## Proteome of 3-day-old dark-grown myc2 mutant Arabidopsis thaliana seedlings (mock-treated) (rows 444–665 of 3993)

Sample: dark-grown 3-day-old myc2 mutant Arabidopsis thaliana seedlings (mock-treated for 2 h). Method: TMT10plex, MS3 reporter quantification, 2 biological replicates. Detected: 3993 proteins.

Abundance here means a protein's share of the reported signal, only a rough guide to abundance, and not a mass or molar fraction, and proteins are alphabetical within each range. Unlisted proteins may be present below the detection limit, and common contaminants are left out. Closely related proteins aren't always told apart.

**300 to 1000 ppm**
ABC transporter F family member 3 (ABCF3) [Q8H0V6]
ABC transporter F family member 4 (ABCF4) [Q9M1H3]
Acyl-CoA-binding domain-containing protein 6 (ACBP6) [P57752]
ATP-citrate synthase alpha chain protein 1 (ACLA-1/ACLA-2) [Q9SGY2]
Actin-depolymerizing factor 10 (ADF10) [Q9LQ81]
Alcohol dehydrogenase class-3 (ADH2) [Q96533]
Probable ADP-ribosylation factor GTPase-activating protein AGD9 (AGD9) [Q9FIQ0]
Anaerobic nitrite reductase AHB1 (AHB1) [O24520]
Anaerobic nitrite reductase AHB2 (AHB2) [O24521]
Actin-interacting protein 1-2 (AIP1-2) [Q9LV35]
NADP-dependent glyceraldehyde-3-phosphate dehydrogenase (ALDH11A3) [Q1WIQ6]
Aldehyde dehydrogenase family 7 member B4 (ALDH7B4) [Q9SYG7]
Aspartic proteinase A3 (APA3) [Q9XEC4]
GDSL esterase/lipase APG (APG) [Q9LU14]
ATP sulfurylase 1, chloroplastic (APS1/APS3) [Q9LIK9]
L-ascorbate peroxidase S, chloroplastic/mitochondrial (APXS) [Q42592]
NAD(P)-binding Rossmann-fold superfamily protein (AT1G01800)
Histone H4 (At1g07660) [P59259]
Leucine--tRNA ligase, cytoplasmic (At1g09620) [F4I116]
Polyketide cyclase/dehydrase and lipid transport superfamily protein (At1g14930) [AT1G14930]
Inosine-5'-monophosphate dehydrogenase 2 (At1g16350) [Q9SA34]
FUNCTIONS IN: molecular_function unknown (At1g20970) [AT1G20970]
FKBP-like peptidyl-prolyl cis-trans isomerase family protein (At1g26550) [AT1G26550]
Kinase-related protein of unknown function (DUF1296) (AT1G29350)
Prolyl oligopeptidase family protein (At1g50380) [AT1G50380]
unknown protein (AT1G65090)
SRP72 RNA-binding domain (At1g67680) [AT1G67680]
SKU5 similar 5 (At1g76160) [AT1G76160]
eukaryotic translation initiation factor 2 (eIF-2) family protein (At1g76810) [AT1G76810]
1-aminocyclopropane-1-carboxylate oxidase 5 (At1g77330) [Q0WPW4]
EP1-like glycoprotein 3 (At1g78850) [Q9ZVA4]
SWIB/MDM2 domain superfamily protein (At2g14880) [AT2G14880]
Translocon-associated protein subunit alpha (At2g21160) [P45434]
Uncharacterized protein At2g23090 (At2g23090) [O64818]
KH domain-containing protein (At2g25970) [AT2G25970]
Pathogenesis-related thaumatin superfamily protein (At2g28790) [AT2G28790]
catalytics (AT2G30200.1)
NAD(P)-binding Rossmann-fold superfamily protein (At2g33590) [AT2G33590]
eukaryotic translation initiation factor 3G1 (AT3G11400)
Aha1 domain-containing protein (AT3G12050)
Transducin/WD40 repeat-like superfamily protein (At3g15610) [AT3G15610]
Probable methyltransferase PMT1 (At3g23300) [Q8H118]
Malate dehydrogenase, chloroplastic (At3g47520) [Q9SN86]
ATP synthase subunit d, mitochondrial (At3g52300) [Q9FT52]
Adenine nucleotide alpha hydrolases-like superfamily protein (AT3G53990.1)
Proline--tRNA ligase, cytoplasmic (At3g62120) [Q9M1R2]
Carbohydrate-binding-like fold (At3g62360) [AT3G62360]
ARM repeat superfamily protein (At3g62530) [AT3G62530]
Methionine--tRNA ligase, cytoplasmic (At4g13780) [Q9SVN5]
Argininosuccinate synthase, chloroplastic (At4g24830) [Q9SZX3]
Dihydrolipoyllysine-residue succinyltransferase component of 2-oxoglutarate dehydrogenase complex 2, mitochondrial (At4g26910) [Q8H107]
Alkaline-phosphatase-like family protein (At4g29690) [AT4G29690]
unknown protein (At4g30010) [AT4G30010]
NADH dehydrogenase [ubiquinone] flavoprotein 1, mitochondrial (At5g08530) [Q9FNN5]
DEAD/DEAH box RNA helicase family protein (AT5G11200)
GDSL esterase/lipase At5g14450 (At5g14450) [Q9LY84]
ARM repeat superfamily protein (AT5G19820.1)
Guanylate-binding family protein (At5g46070) [AT5G46070]
Probable fructokinase-7 (At5g51830) [Q9FLH8]
Chaperone protein dnaJ 3 (ATJ3) [Q94AW8]
ATP synthase subunit gamma, mitochondrial (ATPC) [Q96250]
2-Cys peroxiredoxin BAS1, chloroplastic (BAS1) [Q96291]
Biotin carboxyl carrier protein of acetyl-CoA carboxylase 1, chloroplastic (BCCP1) [Q42533]
Beta-galactosidase 10 (BGAL10) [Q9FN08]
Beta-glucosidase 19 (BGLU19) [Q9LIF9]
Probable beta-D-xylosidase 7 (BXL7) [Q9SGZ5]
Biotin carboxylase, chloroplastic (CAC2) [O04983]
Cullin-associated NEDD8-dissociated protein 1 (CAND1) [Q8L5Y6]
T-complex protein 1 subunit zeta 2 (CCT6B) [Q8L7N0]
Clathrin light chain 2 (CLC2) [O04209]
Chaperone protein ClpC2, chloroplastic (CLPC2) [Q9SXJ7]
31 kDa ribonucleoprotein, chloroplastic (CP31A) [Q04836]
Chaperonin 60 subunit beta 2, chloroplastic (CPN60B2) [Q9LJE4]
Protein CELLULOSE SYNTHASE INTERACTIVE 1 (CSI1) [F4IIM1]
Fructose-1,6-bisphosphatase, cytosolic (CYFBP) [Q9MA79]
Bifunctional L-3-cyanoalanine synthase/cysteine synthase C1, mitochondrial (CYSC1) [Q9S757]
DNA damage-binding protein 1a (DDB1A) [Q9M0V3]
DEK domain-containing chromatin-associated protein 3 (DEK3) [Q9SUA1]
Dihydroxy-acid dehydratase, chloroplastic (DHAD) [Q9LIR4]
Protein DJ-1 homolog A (DJ1A) [Q9FPF0]
Phragmoplastin DRP1A (DRP1A) [P42697]
Dynamin-related protein 3A (DRP3A) [Q8S944]
Pyruvate dehydrogenase E1 component subunit alpha-1, mitochondrial (E1 ALPHA) [P52901]
YTH domain-containing protein ECT2 (ECT2) [Q9LJE5]
Eukaryotic initiation factor 4A-III homolog (EIF4A3) [Q94A52]
Arginine--tRNA ligase, chloroplastic/mitochondrial (EMB1027) [O23247]
Dihydrolipoyllysine-residue acetyltransferase component 5 of pyruvate dehydrogenase complex, chloroplastic (EMB3003) [Q9C8P0]
Fasciclin-like arabinogalactan protein 9 (FLA9) [Q9ZWA8]
Fumarate hydratase 1, mitochondrial (FUM1) [P93033]
Glucose-6-phosphate 1-dehydrogenase 2, chloroplastic (G6PD2/G6PD3) [Q9FY99]
Glutamate decarboxylase 1 (GAD1) [Q42521]
Glyceraldehyde-3-phosphate dehydrogenase GAPCP1, chloroplastic (GAPCP1) [Q9SAJ6]
Gibberellin-regulated protein 4 (GASA4) [P46690]
Glycine cleavage system H protein 1, mitochondrial (GDH1/GDH3) [P25855]
Glutamate dehydrogenase 2 (GDH2) [Q38946]
Glycerol kinase (GLPK) [Q9M8L4]
14-3-3-like protein GF14 phi (GRF4) [P46077]
14-3-3-like protein GF14 nu (GRF7) [Q96300]
14-3-3-like protein GF14 mu (GRF9) [Q96299]
Monothiol glutaredoxin-S17 (GRXS17) [Q9ZPH2]
Glutathione S-transferase F8, chloroplastic (GSTF8) [Q96266]
Glutathione S-transferase U19 (GSTU19) [Q9ZRW8]
Histone deacetylase HDT1 (HDT1) [Q9FVE6]
Delta-aminolevulinic acid dehydratase 1, chloroplastic (HEMB1) [Q9SFH9]
Imidazole glycerol phosphate synthase hisHF, chloroplastic (HISN4) [Q9SZ30]
Aspartate--tRNA ligase 2, cytoplasmic (IBI1) [Q9M084]
Indole-3-glycerol phosphate synthase, chloroplastic (IGPS) [P49572]
Importin subunit alpha-2 (IMPA2) [F4JL11]
2-isopropylmalate synthase 1, chloroplastic (IPMS1/IPMS2) [Q9LPR4]
3-oxoacyl-[acyl-carrier-protein] synthase I, chloroplastic (KAS1) [P52410]
La protein 1 (LA1) [Q93ZV7]
Probable dehydrin LEA (LEA) [Q96261]
Late embryogenesis abundant protein 18 (LEA18) [Q96273]
Dihydrolipoyl dehydrogenase 1, mitochondrial (LPD1) [Q9M5K3]
Dihydrolipoyllysine-residue acetyltransferase component 4 of pyruvate dehydrogenase complex, chloroplastic (LTA2) [Q9SQI8]
Low-temperature-induced 65 kDa protein (LTI65) [Q04980]
S-adenosylmethionine synthase 3 (METK3) [Q9SJL8]
Superoxide dismutase [Mn] 1, mitochondrial (MSD1) [O81235]
Peptide methionine sulfoxide reductase A3 (MSRA3/MSRA1) [Q9LY14]
NAD-dependent malic enzyme 2, mitochondrial (NAD-ME2) [Q8L7K9]
NADP-dependent malic enzyme 1 (NADP-ME1) [O82191]
Nucleoside diphosphate kinase II, chloroplastic (NDPK2) [O64903]
Vesicle-fusing ATPase (NSF) [Q9M0Y8]
Outer envelope protein 61 (OEP61) [B7ZWR6]
Flavone 3'-O-methyltransferase 1 (OMT1) [Q9FK25]
Organellar oligopeptidase A, chloroplastic/mitochondrial (OOP) [Q94AM1]
Oxysterol-binding protein-related protein 3B (ORP3B) [Q9SR33]
Dolichyl-diphosphooligosaccharide--protein glycosyltransferase 48 kDa subunit (OST48) [Q944K2]
5-oxoprolinase 1 (OXP1) [Q9FIZ7]
Polyadenylate-binding protein 2 (PAB2) [P42731]
Polyadenylate-binding protein 8 (PAB8) [Q9FXA2]
Proteasome subunit alpha type-4-A (PAC1) [O81148]
Pectin acetylesterase 11 (PAE11) [Q9FH82]
Protein ADP-ribosyltransferase PARP3 (PARP3) [Q9FK91]
Proteasome subunit beta type-6 (PBA1) [Q8LD27]
Proteasome subunit beta type-7-A (PBB1) [O23710]
Pyruvate dehydrogenase E1 component subunit alpha-3, chloroplastic (PDH-E1 ALPHA) [O24457]
Pyridoxal 5'-phosphate synthase subunit PDX1.1 (PDX11) [O80448]
Pyrophosphate--fructose 6-phosphate 1-phosphotransferase subunit alpha 1 (PFP-ALPHA1) [Q9SYP2]
6-phosphogluconate dehydrogenase, decarboxylating 3, chloroplastic (PGD3) [Q9FFR3]
Glucose-6-phosphate isomerase, cytosolic (PGIC) [P34795]
Peptidyl-prolyl cis-trans isomerase Pin1 (PIN1) [Q9SL42]
Probable aquaporin PIP2-4 (PIP2-4) [Q9FF53]
Peroxisomal and mitochondrial division factor 2 (PMD2) [Q9SHJ6]
Malate dehydrogenase 1, peroxisomal (PMDH1) [O82399]
Pre-mRNA-processing factor 19 homolog 2 (PRP19B) [O22785]
Peroxiredoxin-2B (PRXIIB) [Q9XEX2]
Phosphoserine aminotransferase 1, chloroplastic (PSAT1) [Q96255]
Glucosidase 2 subunit beta (PSL4) [Q9FM96]
Vesicle-associated protein 1-2 (PVA12) [Q9SHC8]
Peroxygenase 1 (PXG1) [O81270]
Aspartate carbamoyltransferase, chloroplastic (PYRB) [P49077]
Uridine 5'-monophosphate synthase (PYRE-F) [Q42586]
Ras-related protein RABA2a (RABA2A) [O04486]
Ras-related protein RABE1c (RABE1C) [P28186]
Small ribosomal subunit protein RACK1y (RACK1B) [Q9C4Z6]
Ubiquitin receptor RAD23d (RAD23D) [Q84L30]
Glycine-rich RNA-binding protein 8 (RBG8) [Q03251]
Cysteine proteinase RD21A (RD21A) [P43297]
Probable galactinol--sucrose galactosyltransferase 6 (RFS6) [Q8RX87]
DEAD-box ATP-dependent RNA helicase 38 (RH38) [Q93ZG7]
Trifunctional UDP-glucose 4,6-dehydratase/UDP-4-keto-6-deoxy-D-glucose 3,5-epimerase/UDP-4-keto-L-rhamnose-reductase RHM2 (RHM2) [Q9LPG6]
Large ribosomal subunit protein uL1c (RPL1) [Q9LY66]
Large ribosomal subunit protein uL5y/uL5x/uL5w (RPL11B/RPL11A) [P42794]
Large ribosomal subunit protein uL13y (RPL13AB) [Q9LRX8]
Large ribosomal subunit protein eL29z (RPL29A/RPL29B) [Q9M7X7]
Large ribosomal subunit protein eL33x (RPL35AD/RPL35AB) [P51422]
Large ribosomal subunit protein eL37z (RPL37A/RPL37C) [Q8LFH7]
Large ribosomal subunit protein uL5c (RPL5) [O04603]
26S proteasome non-ATPase regulatory subunit 4 homolog (RPN10) [P55034]
26S proteasome non-ATPase regulatory subunit 14 homolog (RPN11) [Q9LT08]
26S proteasome non-ATPase regulatory subunit 11 homolog (RPN6) [Q9LP45]
26S proteasome non-ATPase regulatory subunit 6 homolog (RPN7) [Q93Y35]
Large ribosomal subunit protein uL10y (RPP0B) [Q42112]
Small ribosomal subunit protein eS10z (RPS10A) [Q9SW09]
Small ribosomal subunit protein eS10x (RPS10C) [Q9LTF2]
Small ribosomal subunit protein uS17x (RPS11C) [P42733]
Small ribosomal subunit protein eS12y (RPS12C) [Q9SKZ3]
Small ribosomal subunit protein uS11y (RPS14B) [Q9CAX6]
Small ribosomal subunit protein uS19u (RPS15A) [Q08112]
Small ribosomal subunit protein eS17y (RPS17B/RPS17D/RPS17A/…) [Q9SJ36]
Small ribosomal subunit protein eS25w (RPS25E) [Q9T029]
Small ribosomal subunit protein eS1z (RPS3AA) [Q9CAV0]
26S proteasome regulatory subunit 4 homolog A (RPT2A) [Q9SZD4]
26S proteasome regulatory subunit 6B homolog (RPT3) [Q9SEI4]
26S proteasome regulatory subunit 10B homolog A (RPT4A) [Q9SEI3]
26S proteasome regulatory subunit 6A homolog A (RPT5A/RPT5B) [Q9SEI2]
3'(2'),5'-bisphosphate nucleotidase 1 (SAL1) [Q42546]
S-adenosylmethionine synthase 1 (SAM1) [P23686]
Small COPII coat GTPase SAR1B (SAR1B) [Q01474]
Selenium-binding protein 3 (SBP3) [Q9LK38]
Succinate dehydrogenase [ubiquinone] flavoprotein subunit 1, mitochondrial (SDH1-1) [O82663]
Protein transport protein SEC13 homolog B (SEC13B) [O64740]
Protein transport protein SEC23 F (SEC23F) [Q8VXX0]
Protein transport protein SEC31 homolog B (SEC31B) [Q8L611]
2S seed storage protein 5 (SESA5) [Q9FH31]
Protein SGT1 homolog B (SGT1B) [Q9SUT5]
Serine hydroxymethyltransferase 2, mitochondrial (SHM2) [Q94C74]
Cytosolic sulfotransferase 16 (SOT16) [Q9C9D0]
Serine/arginine-rich splicing factor SR34A (SR34A) [A2RVS6]
Formate--tetrahydrofolate ligase (THFS) [Q9SPK5]
Threonine--tRNA ligase, mitochondrial 1 (THRRS) [O04630]
Eukaryotic translation initiation factor 3 subunit B (TIF3B1) [Q9C5Z1]
Eukaryotic translation initiation factor 3 subunit I (TIF3I1) [Q38884]
Tubulin beta-5 chain (TUBB5) [P29513]
Tubulin beta-6 chain (TUBB6) [P29514]
Ubiquitin carboxyl-terminal hydrolase 14 (UBP14) [Q8L6Y1]
Cytochrome b-c1 complex subunit Rieske-1, mitochondrial (UCR1-1/UCR1-2) [Q94JS0]
UDP-glucose:glycoprotein glucosyltransferase (UGGT) [Q0WL80]
UTP--glucose-1-phosphate uridylyltransferase 1 (UGP1) [P57751]
UMP-CMP kinase 3 (UMK3) [O04905]
Stress-response A/B barrel domain-containing protein UP3 (UP3) [Q9SIP1]
Enhancer of mRNA-decapping protein 4 (VCS) [Q9LTT8]
3-oxo-Delta(4,5)-steroid 5-beta-reductase (VEP1) [Q9STX2]
V-type proton ATPase subunit D (VHA-D) [Q9XGM1]
V-type proton ATPase subunit G1 (VHA-G1) [O82628]
V-type proton ATPase subunit G2 (VHA-G2) [O82629]
V-type proton ATPase subunit H (VHA-H) [Q9LX65]
Villin-4 (VLN4) [O65570]
Vacuolar-sorting receptor 3 (VSR3) [O80977]
Protein WVD2-like 4 (WDL4) [Q9SJ62]
Xylose isomerase (XYLA) [Q9FKK7]